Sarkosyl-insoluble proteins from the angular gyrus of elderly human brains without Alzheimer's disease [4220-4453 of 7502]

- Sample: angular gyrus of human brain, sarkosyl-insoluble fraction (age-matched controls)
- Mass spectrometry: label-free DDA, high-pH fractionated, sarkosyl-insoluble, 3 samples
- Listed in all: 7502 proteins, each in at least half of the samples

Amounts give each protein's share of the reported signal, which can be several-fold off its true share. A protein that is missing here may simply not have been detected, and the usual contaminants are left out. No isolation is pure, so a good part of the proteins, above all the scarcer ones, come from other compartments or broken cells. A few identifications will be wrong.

- GALK1 – Galactokinase [37 ppm]
- PARS2 – Probable proline--tRNA ligase, mitochondrial [37 ppm]
- RAB13 – Ras-related protein Rab-13 [37 ppm]
- TUBB6 – Tubulin beta-6 chain [37 ppm]
- SSH1 – Protein phosphatase Slingshot homolog 1 [37 ppm]
- BTBD9 – BTB/POZ domain-containing protein 9 [37 ppm]
- IDH1 – Isocitrate dehydrogenase [NADP] cytoplasmic [37 ppm]
- KPNA2 – Importin subunit alpha-1 [37 ppm]
- ENSA – Alpha-endosulfine [37 ppm]
- FAM241B – Protein FAM241B [37 ppm]
- LRATD1 – Protein LRATD1 [37 ppm]
- GLTP – Glycolipid transfer protein [37 ppm]
- TDRKH – Tudor and KH domain-containing protein [37 ppm]
- ARHGEF1 – Rho guanine nucleotide exchange factor 1 [37 ppm]
- FBXO11 – F-box only protein 11 [37 ppm]
- MLLT3 – Protein AF-9 [37 ppm]
- TARS3 – Threonine--tRNA ligase 2, cytoplasmic [37 ppm]
- TUBGCP2 – Gamma-tubulin complex component 2 [37 ppm]
- PPP2R2D – Serine/threonine-protein phosphatase 2A 55 kDa regulatory subunit B delta isoform [37 ppm]
- AGO3 – Protein argonaute-3 [37 ppm]
- TRMT11 – tRNA (guanine(10)-N(2))-methyltransferase TRMT11 [37 ppm]
- PRR36 – Proline-rich protein 36 [37 ppm]
- UBFD1 – Ubiquitin domain-containing protein UBFD1 [37 ppm]
- VWA3B – von Willebrand factor A domain-containing protein 3B [37 ppm]
- ELMOD1 – ELMO domain-containing protein 1 [37 ppm]
- MRRF – Ribosome-recycling factor, mitochondrial [37 ppm]
- NDUFAF4 – NADH dehydrogenase [ubiquinone] 1 alpha subcomplex assembly factor 4 [37 ppm]
- IGKV3D-15 – Immunoglobulin kappa variable 3D-15 [37 ppm]
- RPA2 – Replication protein A 32 kDa subunit [37 ppm]
- ELN – Elastin [37 ppm]
- ASPN – Asporin [37 ppm]
- MBD1 – Methyl-CpG-binding domain protein 1 [37 ppm]
- GSPT2 – Eukaryotic peptide chain release factor GTP-binding subunit ERF3B [37 ppm]
- SLC25A42 – Mitochondrial coenzyme A transporter SLC25A42 [37 ppm]
- ANKRD13A – Ankyrin repeat domain-containing protein 13A [37 ppm]
- PUM2 – Pumilio homolog 2 [37 ppm]
- RBMXL1 – RNA binding motif protein, X-linked-like-1 [37 ppm]
- UBASH3B – Ubiquitin-associated and SH3 domain-containing protein B [37 ppm]
- DCP2 – m7GpppN-mRNA hydrolase [37 ppm]
- PTDSS2 – Phosphatidylserine synthase 2 [37 ppm]
- MRPS11 – Small ribosomal subunit protein uS11m [37 ppm]
- CAPNS1 – Calpain small subunit 1 [37 ppm]
- SLC7A10 – Asc-type amino acid transporter 1 [37 ppm]
- GALNT2 – Polypeptide N-acetylgalactosaminyltransferase 2 [37 ppm]
- LAMTOR4 – Ragulator complex protein LAMTOR4 [37 ppm]
- IKBKB – Inhibitor of nuclear factor kappa-B kinase subunit beta [37 ppm]
- UBE2Q1 – Ubiquitin-conjugating enzyme E2 Q1 [36 ppm]
- FBXO3 – F-box only protein 3 [36 ppm]
- NHP2 – H/ACA ribonucleoprotein complex subunit 2 [36 ppm]
- MVB12B – Multivesicular body subunit 12B [36 ppm]
- STARD10 – START domain-containing protein 10 [36 ppm]
- SULT4A1 – Sulfotransferase 4A1 [36 ppm]
- SLC7A1 – High affinity cationic amino acid transporter 1 [36 ppm]
- PML – Protein PML [36 ppm]
- SLC22A17 – Solute carrier family 22 member 17 [36 ppm]
- ARFGAP3 – ADP-ribosylation factor GTPase-activating protein 3 [36 ppm]
- ZNF385D – Zinc finger protein 385D [36 ppm]
- INPP5D – Phosphatidylinositol 3,4,5-trisphosphate 5-phosphatase 1 [36 ppm]
- ARL4C – ADP-ribosylation factor-like protein 4C [36 ppm]
- RUSF1 – RUS family member 1 [36 ppm]
- CCN2 – CCN family member 2 [36 ppm]
- PHF3 – PHD finger protein 3 [36 ppm]
- LRRC70 – Leucine-rich repeat-containing protein 70 [36 ppm]
- MRPL17 – Large ribosomal subunit protein bL17m [36 ppm]
- LBR – Delta(14)-sterol reductase LBR [36 ppm]
- ELMOD2 – ELMO domain-containing protein 2 [36 ppm]
- TSPYL5 – Testis-specific Y-encoded-like protein 5 [36 ppm]
- PGS1 – CDP-diacylglycerol--glycerol-3-phosphate 3-phosphatidyltransferase, mitochondrial [36 ppm]
- PBRM1 – Protein polybromo-1 [36 ppm]
- EXOSC2 – Exosome complex component RRP4 [36 ppm]
- STAC2 – SH3 and cysteine-rich domain-containing protein 2 [36 ppm]
- SESN1 – Sestrin-1 [36 ppm]
- PODN – Podocan [36 ppm]
- BCAT2 – Branched-chain-amino-acid aminotransferase, mitochondrial [36 ppm]
- EPHA5 – Ephrin type-A receptor 5 [36 ppm]
- BUD31 – Protein BUD31 homolog [36 ppm]
- NOP2 – 28S rRNA (cytosine(4447)-C(5))-methyltransferase [36 ppm]
- PTK7 – Inactive tyrosine-protein kinase 7 [36 ppm]
- TFE3 – Transcription factor E3 [36 ppm]
- PIP5K1B – Phosphatidylinositol 4-phosphate 5-kinase type-1 beta [36 ppm]
- EPHB3 – Ephrin type-B receptor 3 [36 ppm]
- STT3B – Dolichyl-diphosphooligosaccharide--protein glycosyltransferase subunit STT3B [36 ppm]
- ISLR – Immunoglobulin superfamily containing leucine-rich repeat protein [36 ppm]
- MEAF6 – Chromatin modification-related protein MEAF6 [36 ppm]
- DNAAF10 – Dynein axonemal assembly factor 10 [36 ppm]
- FKBP5 – Peptidyl-prolyl cis-trans isomerase FKBP5 [36 ppm]
- DSC2 – Desmocollin-2 [36 ppm]
- ITGAX – Integrin alpha-X [36 ppm]
- ADCY7 – Adenylate cyclase type 7 [36 ppm]
- ETHE1 – Persulfide dioxygenase ETHE1, mitochondrial [36 ppm]
- UBE3A – Ubiquitin-protein ligase E3A [36 ppm]
- MRPS23 – Small ribosomal subunit protein mS23 [36 ppm]
- MRPL11 – Large ribosomal subunit protein uL11m [35 ppm]
- TEX264 – Testis-expressed protein 264 [35 ppm]
- NBN – Nibrin [35 ppm]
- SLC9A1 – Sodium/hydrogen exchanger 1 [35 ppm]
- AP2S1 – AP-2 complex subunit sigma [35 ppm]
- IRAK1 – Interleukin-1 receptor-associated kinase 1 [35 ppm]
- RBM15B – Putative RNA-binding protein 15B [35 ppm]
- CDH6 – Cadherin-6 [35 ppm]
- GPR37 – Prosaposin receptor GPR37 [35 ppm]
- DES – Desmin [35 ppm]
- PCDHGC5 – Protocadherin gamma-C5 [35 ppm]
- DKK3 – Dickkopf-related protein 3 [35 ppm]
- NRP2 – Neuropilin-2 [35 ppm]
- WDR62 – WD repeat-containing protein 62 [35 ppm]
- AGO1 – Protein argonaute-1 [35 ppm]
- BIRC2 – Baculoviral IAP repeat-containing protein 2 [35 ppm]
- FGD4 – FYVE, RhoGEF and PH domain-containing protein 4 [35 ppm]
- VANGL2 – Vang-like protein 2 [35 ppm]
- LGALSL – Galectin-related protein [35 ppm]
- HMGA1 – High mobility group protein HMG-I/HMG-Y [35 ppm]
- NES – Nestin [35 ppm]
- SGSH – N-sulphoglucosamine sulphohydrolase [35 ppm]
- RRAS – Ras-related protein R-Ras [35 ppm]
- MFSD10 – Major facilitator superfamily domain-containing protein 10 [35 ppm]
- CTSH – Pro-cathepsin H [35 ppm]
- ZNF574 – Zinc finger protein 574 [35 ppm]
- IGHG4 – Immunoglobulin heavy constant gamma 4 [35 ppm]
- PIP4P2 – Type 2 phosphatidylinositol 4,5-bisphosphate 4-phosphatase [35 ppm]
- CACHD1 – VWFA and cache domain-containing protein 1 [35 ppm]
- AJAP1 – Adherens junction-associated protein 1 [35 ppm]
- TMEM231 – Transmembrane protein 231 [35 ppm]
- CKAP4 – Cytoskeleton-associated protein 4 [35 ppm]
- ARFGEF1 – Brefeldin A-inhibited guanine nucleotide-exchange protein 1 [35 ppm]
- EDC3 – Enhancer of mRNA-decapping protein 3 [35 ppm]
- MTX3 – Metaxin-3 [35 ppm]
- BOLA2 – BolA-like protein 2 [35 ppm]
- MPST – 3-mercaptopyruvate sulfurtransferase [35 ppm]
- AKAP11 – A-kinase anchor protein 11 [35 ppm]
- NDUFAF5 – Arginine-hydroxylase NDUFAF5, mitochondrial [35 ppm]
- NLRP1 – NACHT, LRR and PYD domains-containing protein 1 [35 ppm]
- WDR36 – WD repeat-containing protein 36 [35 ppm]
- MBNL1 – Muscleblind-like protein 1 [35 ppm]
- RHBDD2 – Rhomboid domain-containing protein 2 [35 ppm]
- COL20A1 – Collagen alpha-1(XX) chain [35 ppm]
- RDX – Radixin [35 ppm]
- GAREM2 – GRB2-associated and regulator of MAPK protein 2 [35 ppm]
- EMC7 – Endoplasmic reticulum membrane protein complex subunit 7 [35 ppm]
- NCOA1 – Nuclear receptor coactivator 1 [35 ppm]
- FBXL15 – F-box/LRR-repeat protein 15 [34 ppm]
- PAPLN – Papilin [34 ppm]
- MIPEP – Mitochondrial intermediate peptidase [34 ppm]
- ELAPOR2 – Endosome/lysosome-associated apoptosis and autophagy regulator family member 2 [34 ppm]
- CFAP54 – Cilia- and flagella-associated protein 54 [34 ppm]
- SETD3 – Actin-histidine N-methyltransferase [34 ppm]
- ZNF384 – Zinc finger protein 384 [34 ppm]
- RAVER1 – Ribonucleoprotein PTB-binding 1 [34 ppm]
- SMAD2 – Mothers against decapentaplegic homolog 2 [34 ppm]
- SSH2 – Protein phosphatase Slingshot homolog 2 [34 ppm]
- C2orf69 – Mitochondrial protein C2orf69 [34 ppm]
- LLGL2 – LLGL scribble cell polarity complex component 2 [34 ppm]
- CEP41 – Centrosomal protein of 41 kDa [34 ppm]
- NDC1 – Nucleoporin NDC1 [34 ppm]
- ROBO1 – Roundabout homolog 1 [34 ppm]
- ADPRS – ADP-ribosylhydrolase ARH3 [34 ppm]
- FAM124A – Protein FAM124A [34 ppm]
- NOL4 – Nucleolar protein 4 [34 ppm]
- METTL25 – Probable methyltransferase-like protein 25 [34 ppm]
- COL16A1 – Collagen alpha-1(XVI) chain [34 ppm]
- PLSCR3 – Phospholipid scramblase 3 [34 ppm]
- SYNDIG1 – Synapse differentiation-inducing gene protein 1 [34 ppm]
- TMEM160 – Transmembrane protein 160 [34 ppm]
- NFAT5 – Nuclear factor of activated T-cells 5 [34 ppm]
- NHLRC2 – NHL repeat-containing protein 2 [34 ppm]
- FUNDC2 – FUN14 domain-containing protein 2 [34 ppm]
- KCNA1 – Potassium voltage-gated channel subfamily A member 1 [34 ppm]
- INTS3 – Integrator complex subunit 3 [34 ppm]
- MICU1 – Calcium uptake protein 1, mitochondrial [34 ppm]
- TIMM9 – Mitochondrial import inner membrane translocase subunit Tim9 [34 ppm]
- SMC6 – Structural maintenance of chromosomes protein 6 [34 ppm]
- CTBP2 – C-terminal-binding protein 2 [34 ppm]
- EEPD1 – Endonuclease/exonuclease/phosphatase family domain-containing protein 1 [34 ppm]
- PEX1 – Peroxisomal ATPase PEX1 [34 ppm]
- NEK1 – Serine/threonine-protein kinase Nek1 [34 ppm]
- MYRF – Myelin regulatory factor [34 ppm]
- PPIG – Peptidyl-prolyl cis-trans isomerase G [34 ppm]
- IMPACT – Protein IMPACT [34 ppm]
- GCC2 – GRIP and coiled-coil domain-containing protein 2 [34 ppm]
- PHF6 – PHD finger protein 6 [34 ppm]
- ADCY6 – Adenylate cyclase type 6 [34 ppm]
- SGSM2 – Small G protein signaling modulator 2 [34 ppm]
- SLC9A6 – Sodium/hydrogen exchanger 6 [34 ppm]
- CCDC28A – Coiled-coil domain-containing protein 28A [34 ppm]
- FER – Tyrosine-protein kinase Fer [34 ppm]
- INPP1 – Inositol polyphosphate 1-phosphatase [34 ppm]
- WWC1 – Protein KIBRA [34 ppm]
- SLC17A6 – Vesicular glutamate transporter 2 [34 ppm]
- CPNE9 – Copine-9 [34 ppm]
- ARL1 – ADP-ribosylation factor-like protein 1 [34 ppm]
- FAM91A1 – Protein FAM91A1 [34 ppm]
- PTBP3 – Polypyrimidine tract-binding protein 3 [34 ppm]
- MLST8 – Target of rapamycin complex subunit LST8 [34 ppm]
- DPYD – Dihydropyrimidine dehydrogenase [NADP(+)] [34 ppm]
- MRPL40 – Large ribosomal subunit protein mL40 [34 ppm]
- ARPP19 – cAMP-regulated phosphoprotein 19 [34 ppm]
- LUC7L – Putative RNA-binding protein Luc7-like 1 [34 ppm]
- SYNRG – Synergin gamma [34 ppm]
- TOR1AIP1 – Torsin-1A-interacting protein 1 [34 ppm]
- GMPPA – Mannose-1-phosphate guanylyltransferase regulatory subunit alpha [34 ppm]
- FDX1 – Adrenodoxin, mitochondrial [34 ppm]
- HDAC6 – Protein deacetylase HDAC6 [34 ppm]
- SRSF11 – Serine/arginine-rich splicing factor 11 [34 ppm]
- TCTN2 – Tectonic-2 [34 ppm]
- PDCD5 – Programmed cell death protein 5 [34 ppm]
- CD151 – CD151 antigen [34 ppm]
- IPO7 – Importin-7 [34 ppm]
- RPS29 – Small ribosomal subunit protein uS14 [34 ppm]
- RPS6KA1 – Ribosomal protein S6 kinase alpha-1 [34 ppm]
- GAPDHS – Glyceraldehyde-3-phosphate dehydrogenase, testis-specific [34 ppm]
- TMEM9B – Transmembrane protein 9B [34 ppm]
- LSM12 – Protein LSM12 [34 ppm]
- DNAJC8 – DnaJ homolog subfamily C member 8 [34 ppm]
- COX6A1 – Cytochrome c oxidase subunit 6A1, mitochondrial [34 ppm]
- VPS29 – Vacuolar protein sorting-associated protein 29 [34 ppm]
- MCM3 – DNA replication licensing factor MCM3 [34 ppm]
- GSTT1 – Glutathione S-transferase theta-1 [34 ppm]
- PRKAB1 – 5'-AMP-activated protein kinase subunit beta-1 [34 ppm]
- ENAH – Protein enabled homolog [33 ppm]
- LAMP1 – Lysosome-associated membrane glycoprotein 1 [33 ppm]
- IGHV3-49 – Immunoglobulin heavy variable 3-49 [33 ppm]
- VAMP7 – Vesicle-associated membrane protein 7 [33 ppm]
- MCM8 – DNA helicase MCM8 [33 ppm]
- PLCH2 – 1-phosphatidylinositol 4,5-bisphosphate phosphodiesterase eta-2 [33 ppm]
- NUCB1 – Nucleobindin-1 [33 ppm]
- ZNF469 – Zinc finger protein 469 [33 ppm]
- HINT3 – Adenosine 5'-monophosphoramidase HINT3 [33 ppm]
- GRID1 – Glutamate receptor ionotropic, delta-1 [33 ppm]
- TPT1 – Translationally-controlled tumor protein [33 ppm]
- HM13 – Signal peptide peptidase [33 ppm]
- C17orf100 – Uncharacterized protein C17orf100 [33 ppm]
- CSRP2 – Cysteine and glycine-rich protein 2 [33 ppm]
- CTDP1 – RNA polymerase II subunit A C-terminal domain phosphatase [33 ppm]
- DDHD1 – Phospholipase DDHD1 [33 ppm]